# PE 18:0_18:4

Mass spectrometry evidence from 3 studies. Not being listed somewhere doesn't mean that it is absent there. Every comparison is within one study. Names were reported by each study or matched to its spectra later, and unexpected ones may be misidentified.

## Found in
  MCF-7 cells (Homo sapiens)  1 study
  A549 cells (Homo sapiens)  1 study
  brain (Mesocricetus auratus)  1 study

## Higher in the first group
  doxycycline vs no doxycycline, full-length NRF2 construct [human A549 lung cancer cells with doxycycline-inducible NRF2 shRNA and rescue construct]: 1.5-fold (n=4)